# ELP2 Elongator complex protein 2, Saccharomyces cerevisiae [P42935]

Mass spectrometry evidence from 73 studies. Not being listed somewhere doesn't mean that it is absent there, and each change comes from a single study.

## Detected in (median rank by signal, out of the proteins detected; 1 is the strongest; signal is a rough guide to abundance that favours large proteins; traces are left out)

- cultured cells: no. 1100 of 3300 (70 studies, middle half 930 to 1400)
- meiotic cells: no. 1700 of 2600 (1 study)

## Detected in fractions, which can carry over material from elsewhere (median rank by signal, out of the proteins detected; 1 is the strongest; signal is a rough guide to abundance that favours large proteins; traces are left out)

- cultured cells, chromatin: no. 830 of 4000 (1 study)
- cultured cells, nucleus: no. 810 of 3400 (1 study)
- cultured cells, 78,000 g pellet: no. 820 of 2800 (1 study)

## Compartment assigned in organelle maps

- cytosol: yeast cells

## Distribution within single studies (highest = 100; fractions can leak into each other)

- fractions of cultured cells: whole 100, crude membranes 49, carbonate-washed membranes 11, ER membranes, Rtn1 immunoisolation 7
- fractions of cultured cells: cytosol 100, 78,000 g pellet 79, 24,000 g pellet 51, 12,000 g pellet 36, down to 6,000 g pellet 30

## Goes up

- Saccharomyces cerevisiae bioethanol strain Ethanol Red grown in anaerobic glucose-limited chemostats; 12 °C vs 30 °C: 3.4x (n=3)
- baker's yeast cells; FAS2 promoter and 5' UTR swap vs wild type: 1.6x (n=4)
- mitochondria isolated from Saccharomyces cerevisiae YPH499 cells; 37 °C vs 23 °C in wild type: 1.6x (n=4)

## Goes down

- wild-type Saccharomyces cerevisiae cells grown in SCD medium; tunicamycin (4 h) vs untreated: 1.5x (n=4)
- Saccharomyces cerevisiae cells in culture, treated with bortezomib; heat stress 37 °C for 30 min vs 25 °C, both with bortezomib: 1.8x (n=3)
- sucrose gradient fractions of formaldehyde-crosslinked cytoplasmic extracts from Saccharomyces cerevisiae BY4741 cells; 0.45 mM H2O2 (15 min) vs untreated, monosome fraction: 3.4x (n=4)
- whole-cell homogenate of Saccharomyces cerevisiae (strain SSY122) cells grown in SCD medium; 2 ug/ml tunicamycin (3 h) vs untreated: 1.7x (n=3)